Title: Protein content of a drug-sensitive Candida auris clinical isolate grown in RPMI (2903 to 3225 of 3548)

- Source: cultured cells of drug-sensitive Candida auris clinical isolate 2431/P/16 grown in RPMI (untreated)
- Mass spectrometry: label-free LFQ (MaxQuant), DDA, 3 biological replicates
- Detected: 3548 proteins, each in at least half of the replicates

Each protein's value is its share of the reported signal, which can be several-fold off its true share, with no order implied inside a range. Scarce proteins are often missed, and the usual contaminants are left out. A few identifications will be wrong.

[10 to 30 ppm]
gene	protein_name
AAH1	Adenine deaminase
B9J08_000017	TYR_PHOSPHATASE_2 domain-containing protein
B9J08_000054	Cellulase domain-containing protein
B9J08_000060	Guanine nucleotide exchange factor LTE1
B9J08_000061	Ribosome biogenesis protein SLX9
B9J08_000113	SUMO-conjugating enzyme UBC9
B9J08_000130	Associated with spindles and kinetochores protein 1
B9J08_000133	SMC hinge domain-containing protein
B9J08_000160	U1 small nuclear ribonucleoprotein component SNU71
B9J08_000168	Uncharacterized protein
B9J08_000176	Uncharacterized protein
B9J08_000220	DUF3533 domain-containing protein
B9J08_000223	GTP-binding protein YchF
B9J08_000231	Putative mitochondrial carrier protein PET8
B9J08_000232	Sister chromatid cohesion protein DCC1
B9J08_000245	NUC153 domain-containing protein
B9J08_000246	TLDc domain-containing protein
B9J08_000250	BHLH domain-containing protein
B9J08_000252	Protein BIG1
B9J08_000303	UBX domain-containing protein
B9J08_000314	PX domain-containing protein
B9J08_000315	EamA domain-containing protein
B9J08_000326	Protoporphyrinogen oxidase
B9J08_000360	Uncharacterized protein
B9J08_000399	RRM domain-containing protein
B9J08_000407	Uncharacterized protein
B9J08_000423	OTU domain-containing protein
B9J08_000435	Phospholipid-transporting ATPase
B9J08_000446	Choline/carnitine acyltransferase domain-containing protein
B9J08_000489	Ran-specific GTPase-activating protein 30
B9J08_000504	Phosphoinositide 5-phosphatase
B9J08_000515	NEDD8-activating enzyme E1 catalytic subunit
B9J08_000522	Seryl-tRNA synthetase
B9J08_000547	Uncharacterized protein
B9J08_000607	Major facilitator superfamily (MFS) profile domain-containing protein
B9J08_000637	Uncharacterized protein
B9J08_000647	Mediator of RNA polymerase II transcription subunit 6
B9J08_000661	HSF_DOMAIN domain-containing protein
B9J08_000663	Uncharacterized protein
B9J08_000667	Transcription initiation factor TFIID subunit 9
B9J08_000668	Thiamine pyrophosphokinase
B9J08_000691	SPX domain-containing protein
B9J08_000710	Zn(2)-C6 fungal-type domain-containing protein
B9J08_000717	Uncharacterized protein
B9J08_000720	ATP-dependent RNA helicase
B9J08_000738	CobW/HypB/UreG nucleotide-binding domain-containing protein
B9J08_000742	Uncharacterized protein
B9J08_000751	WD_REPEATS_REGION domain-containing protein
B9J08_000754	SAM_MT_RSMB_NOP domain-containing protein
B9J08_000782	FAD-binding FR-type domain-containing protein
B9J08_000786	Uncharacterized protein
B9J08_000797	Major facilitator superfamily (MFS) profile domain-containing protein
B9J08_000804	Cation efflux protein transmembrane domain-containing protein
B9J08_000830	Uncharacterized protein
B9J08_000838	Threonylcarbamoyl-AMP synthase
B9J08_000869	Uncharacterized protein
B9J08_000901	Uncharacterized protein
B9J08_000913	Uncharacterized protein
B9J08_000977	Uncharacterized protein
B9J08_001030	Foie-gras_1 domain-containing protein
B9J08_001032	Arrestin-like N-terminal domain-containing protein
B9J08_001040	Kinetochore protein Sos7 coiled-coil domain-containing protein
B9J08_001041	Uncharacterized protein
B9J08_001088	NADH dehydrogenase [ubiquinone] 1 alpha subcomplex subunit
B9J08_001100	Uncharacterized protein
B9J08_001107	Zn(2)-C6 fungal-type domain-containing protein
B9J08_001129	mRNA export factor GLE1
B9J08_001158	PINc domain-containing protein
B9J08_001211	Histone transcription regulator 3 homolog
B9J08_001252	Sm domain-containing protein
B9J08_001257	Uncharacterized protein
B9J08_001259	Vacuolar protein sorting-associated protein 52
B9J08_001262	Csm1 domain-containing protein
B9J08_001282	Uncharacterized protein
B9J08_001290	Uncharacterized protein
B9J08_001305	Structural maintenance of chromosomes protein
B9J08_001320	Transcriptional coactivator HFI1/ADA1
B9J08_001337	DNA-directed RNA polymerase
B9J08_001343	General transcription and DNA repair factor IIH helicase subunit XPD
B9J08_001352	Peroxin/Ferlin domain-containing protein
B9J08_001408	Thioredoxin domain-containing protein
B9J08_001417	B30.2/SPRY domain-containing protein
B9J08_001439	K Homology domain-containing protein
B9J08_001443	RNI-like protein
B9J08_001486	Uncharacterized protein
B9J08_001514	SCP2 domain-containing protein
B9J08_001545	Class II aldolase/adducin N-terminal domain-containing protein
B9J08_001553	Geranylgeranyl pyrophosphate synthase
B9J08_001580	PPM-type phosphatase domain-containing protein
B9J08_001598	tRNA uridine 5-carboxymethylaminomethyl modification enzyme GidA
B9J08_001611	Non-specific serine/threonine protein kinase
B9J08_001617	Uncharacterized protein
B9J08_001643	Uncharacterized protein
B9J08_001660	Amine oxidase
B9J08_001679	BHLH domain-containing protein
B9J08_001709	Rho-GAP domain-containing protein
B9J08_001747	CP-type G domain-containing protein
B9J08_001766	RRM domain-containing protein
B9J08_001774	Cation-transporting ATPase
B9J08_001807	CASTOR ACT domain-containing protein
B9J08_001814	Glutathione peroxidase
B9J08_001818	BOD1/SHG1 domain-containing protein
B9J08_001833	WD_REPEATS_REGION domain-containing protein
B9J08_001855	Protein OCA4
B9J08_001865	RNA polymerase II subunit B1 CTD phosphatase RPAP2 homolog
B9J08_001883	Glycolate oxidase, subunit GlcD
B9J08_001918	Uncharacterized protein
B9J08_001931	High osmolarity signaling protein SHO1
B9J08_001954	Uncharacterized protein
B9J08_001957	Uncharacterized protein
B9J08_001997	Mannosyltransferase
B9J08_002027	C2H2-type domain-containing protein
B9J08_002091	Protein FYV10
B9J08_002099	Peptidyl-prolyl cis-trans isomerase
B9J08_002105	SSD domain-containing protein
B9J08_002111	Bromo domain-containing protein
B9J08_002131	Uncharacterized protein
B9J08_002154	BUD22 domain-containing protein
B9J08_002167	Uncharacterized protein
B9J08_002180	Pali-domain-containing protein
B9J08_002187	MATE efflux family protein
B9J08_002211	Sas10 domain-containing protein
B9J08_002257	Epimerase domain-containing protein
B9J08_002270	PCI domain-containing protein
B9J08_002272	AMP_N domain-containing protein
B9J08_002284	Exonuclease domain-containing protein
B9J08_002302	Mso1_Sec1_bdg domain-containing protein
B9J08_002304	RGS domain-containing protein
B9J08_002306	Translation machinery-associated protein 16
B9J08_002335	Chromosome transmission fidelity protein 8
B9J08_002339	ATP-dependent RNA helicase
B9J08_002340	NEDD8-activating enzyme E1 regulatory subunit
B9J08_002343	VPS37 C-terminal domain-containing protein
B9J08_002368	Prephenate dehydratase
B9J08_002373	Uncharacterized protein
B9J08_002386	Brr6_like_C_C domain-containing protein
B9J08_002394	Nucleolar protein 16
B9J08_002405	KAP NTPase domain-containing protein
B9J08_002417	Uncharacterized protein
B9J08_002451	ABC transporter domain-containing protein
B9J08_002462	STAS domain-containing protein
B9J08_002463	Peptide hydrolase
B9J08_002475	Uncharacterized protein
B9J08_002491	P-type Cu(+) transporter
B9J08_002499	Pyr_redox_2 domain-containing protein
B9J08_002513	Probable endonuclease LCL3
B9J08_002523	Uncharacterized protein
B9J08_002530	TIGR01456 family HAD hydrolase
B9J08_002544	Protein kinase domain-containing protein
B9J08_002555	EF-hand domain-containing protein
B9J08_002612	Uncharacterized protein
B9J08_002618	Lon protease homolog 2, peroxisomal
B9J08_002621	Uncharacterized protein
B9J08_002643	Rick_17kDa_Anti domain-containing protein
B9J08_002650	Uncharacterized protein
B9J08_002651	Isoleucyl-tRNA synthetase
B9J08_002670	Uncharacterized protein
B9J08_002704	Pre-mRNA-splicing factor SYF2
B9J08_002726	UspA domain-containing protein
B9J08_002776	DDHD domain-containing protein
B9J08_002808	Uncharacterized protein
B9J08_002832	DNA repair and recombination protein RAD26
B9J08_002899	Uncharacterized protein
B9J08_002902	Uncharacterized protein
B9J08_002929	TIMELESS domain-containing protein
B9J08_002941	Mediator of RNA polymerase II transcription subunit 14
B9J08_002942	Aa_trans domain-containing protein
B9J08_002946	SWR1-complex protein 3
B9J08_002972	Peptide-methionine (R)-S-oxide reductase
B9J08_002985	Uncharacterized protein
B9J08_002993	Protein kinase domain-containing protein
B9J08_003045	Uncharacterized protein
B9J08_003047	Uncharacterized protein
B9J08_003075	Transcription factor CBF/NF-Y/archaeal histone domain-containing protein
B9J08_003080	RRM domain-containing protein
B9J08_003113	SMP-LTD domain-containing protein
B9J08_003130	Tr-type G domain-containing protein
B9J08_003132	Protein kinase domain-containing protein
B9J08_003140	Uncharacterized protein
B9J08_003150	WD_REPEATS_REGION domain-containing protein
B9J08_003155	DNA polymerase alpha subunit B
B9J08_003165	Autophagy-related protein 18
B9J08_003182	CID domain-containing protein
B9J08_003184	Uncharacterized protein
B9J08_003193	Vps54 domain-containing protein
B9J08_003197	BRO1 domain-containing protein
B9J08_003219	Aminotran_1_2 domain-containing protein
B9J08_003226	Cytochrome b5 heme-binding domain-containing protein
B9J08_003227	Zn(2)-C6 fungal-type domain-containing protein
B9J08_003230	DUF1708 domain-containing protein
B9J08_003233	Uncharacterized protein
B9J08_003236	Bul1 N-terminal domain-containing protein
B9J08_003252	Aminotran_5 domain-containing protein
B9J08_003281	non-specific serine/threonine protein kinase
B9J08_003305	Cell division control protein 25
B9J08_003353	Methionyl-tRNA formyltransferase, mitochondrial
B9J08_003371	Phosphoglycerate mutase
B9J08_003377	tRNA (uracil-O(2)-)-methyltransferase
B9J08_003391	Uncharacterized protein
B9J08_003408	Alcohol acetyltransferase
B9J08_003414	Uncharacterized protein
B9J08_003438	Uncharacterized protein
B9J08_003452	4-aminobutyrate aminotransferase
B9J08_003470	Trafficking protein particle complex III-specific subunit 85
B9J08_003477	Uncharacterized protein
B9J08_003489	Flavoprotein domain-containing protein
B9J08_003499	Nitrogen regulatory protein areA GATA-like domain-containing protein
B9J08_003519	Gamma-glutamylcyclotransferase
B9J08_003543	Metal homeostatis protein BSD2
B9J08_003547	Uncharacterized protein
B9J08_003554	Vps72/YL1 C-terminal domain-containing protein
B9J08_003567	BTB domain-containing protein
B9J08_003603	Ketoreductase (KR) domain-containing protein
B9J08_003619	Mediator of RNA polymerase II transcription subunit 15
B9J08_003627	SHSP domain-containing protein
B9J08_003653	DNA 3-phosphatase
B9J08_003685	Nudix hydrolase domain-containing protein
B9J08_003705	Trafficking protein particle complex II-specific subunit 65 IgD3 domain-containing protein
B9J08_003710	Abscisic acid G-protein coupled receptor-like domain-containing protein
B9J08_003726	Protein kinase domain-containing protein
B9J08_003763	2-dehydropantoate 2-reductase
B9J08_003766	Phosphoglycerate mutase family protein
B9J08_003784	U5 small nuclear ribonucleoprotein 200 kDa helicase
B9J08_003808	Uncharacterized protein
B9J08_003815	Uncharacterized protein
B9J08_003822	non-specific serine/threonine protein kinase
B9J08_003843	Uncharacterized protein
B9J08_003862	General transcription and DNA repair factor IIH
B9J08_003864	CMP/dCMP-type deaminase domain-containing protein
B9J08_003868	Uncharacterized protein
B9J08_003947	BAR domain-containing protein
B9J08_003985	Uncharacterized protein
B9J08_003999	Hydroxymethylbilane hydrolyase [cyclizing]
B9J08_004022	Pre-mRNA-splicing factor CWC21
B9J08_004029	Protein kinase domain-containing protein
B9J08_004073	DNA-directed RNA polymerases I, II, and III subunit RPABC2
B9J08_004082	acidPPc domain-containing protein
B9J08_004083	C2 domain-containing protein
B9J08_004149	Fatty acid desaturase domain-containing protein
B9J08_004169	Uncharacterized protein
B9J08_004196	MHD domain-containing protein
B9J08_004242	HECT domain-containing protein
B9J08_004262	Cell division control protein 45
B9J08_004310	HSF_DOMAIN domain-containing protein
B9J08_004326	DUF676 domain-containing protein
B9J08_004329	Calpain catalytic domain-containing protein
B9J08_004336	TOMM system kinase/cyclase fusion protein
B9J08_004351	Ribonuclease T(2)
B9J08_004400	Methionine--tRNA ligase
B9J08_004406	Atypical serine/threonine protein kinase BUD32
B9J08_004419	HECT-type E3 ubiquitin transferase
B9J08_004420	AAA protein C-terminal winged helix domain-containing protein
B9J08_004422	Uncharacterized protein
B9J08_004443	C2H2-type domain-containing protein
B9J08_004482	DUF1640 domain-containing protein
B9J08_004514	Phytanoyl-CoA dioxygenase
B9J08_004544	OPT family small oligopeptide transporter
B9J08_004548	Cytosolic Fe-S cluster assembly factor NAR1
B9J08_004569	Prefoldin, alpha subunit
B9J08_004626	Uncharacterized protein
B9J08_004674	SH3 domain-containing protein
B9J08_004710	MAGE domain-containing protein
B9J08_004720	Myotubularin phosphatase domain-containing protein
B9J08_004739	Septum formation protein Maf
B9J08_004774	Beta_elim_lyase domain-containing protein
B9J08_004784	Pre-mRNA-splicing factor SYF1
B9J08_004785	Protein kinase domain-containing protein
B9J08_004791	DNA_MISMATCH_REPAIR_2 domain-containing protein
B9J08_004792	AB hydrolase-1 domain-containing protein
B9J08_004800	DNA-directed RNA polymerase III subunit RPC6
B9J08_004802	Putative lipoate-protein ligase A
B9J08_004804	3-hydroxyisobutyrate dehydrogenase
B9J08_004810	Serine hydrolase domain-containing protein
B9J08_004814	tRNA pseudouridine(32) synthase
B9J08_004820	Zn(2)-C6 fungal-type domain-containing protein
B9J08_004829	Mitochondrial carrier protein
B9J08_004858	Patatin-like phospholipase domain-containing protein
B9J08_004859	Peptidyl-tRNA hydrolase
B9J08_004861	Zn(2)-C6 fungal-type domain-containing protein
B9J08_004864	PALP domain-containing protein
B9J08_004907	JAB_MPN domain-containing protein
B9J08_004908	RING-type domain-containing protein
B9J08_004923	Protein kinase domain-containing protein
B9J08_004930	Indolepyruvate decarboxylase
B9J08_004942	PCI domain-containing protein
B9J08_004954	Origin recognition complex subunit 1
B9J08_005032	Mannosyltransferase
B9J08_005065	ENDO3c domain-containing protein
B9J08_005097	Iron-sulfur cluster assembly protein
B9J08_005113	RNA polymerase II transcription factor B subunit 2
B9J08_005116	ATP-dependent RNA helicase DBP8
B9J08_005155	Zn(2)-C6 fungal-type domain-containing protein
B9J08_005191	Uncharacterized protein
B9J08_005248	Alkyl transferase
B9J08_005260	PSP1 C-terminal domain-containing protein
B9J08_005272	CRAL-TRIO domain-containing protein
B9J08_005294	PH domain-containing protein
B9J08_005322	Major facilitator superfamily (MFS) profile domain-containing protein
B9J08_005331	mitogen-activated protein kinase kinase kinase
B9J08_005334	SAM domain-containing protein
B9J08_005356	Histone-lysine N-methyltransferase, H3 lysine-4 specific
B9J08_005381	Protein kinase domain-containing protein
B9J08_005393	Type II protein arginine methyltransferase
B9J08_005399	Uncharacterized protein
B9J08_005411	Double-strand break repair protein
B9J08_005438	Zn(2)-C6 fungal-type domain-containing protein
B9J08_005444	Uncharacterized protein
B9J08_005450	Response regulatory domain-containing protein
B9J08_005502	Uncharacterized protein
B9J08_005507	MMS1_N domain-containing protein
B9J08_005511	Urb2 domain-containing protein
B9J08_005512	Chloride channel protein
B9J08_005530	N2227 domain-containing protein
B9J08_005534	Uncharacterized protein
BNA7	Kynurenine formamidase
MDM12	Mitochondrial distribution and morphology protein 12
MED4	Mediator of RNA polymerase II transcription subunit 4
SUS1	Transcription and mRNA export factor SUS1
TAH18	NADPH-dependent diflavin oxidoreductase 1

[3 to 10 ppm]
gene	name
B9J08_000170	Iron permease FTR1
B9J08_000526	TPR_REGION domain-containing protein
B9J08_001155	Hyphal_reg_CWP domain-containing protein
B9J08_001164	Uncharacterized protein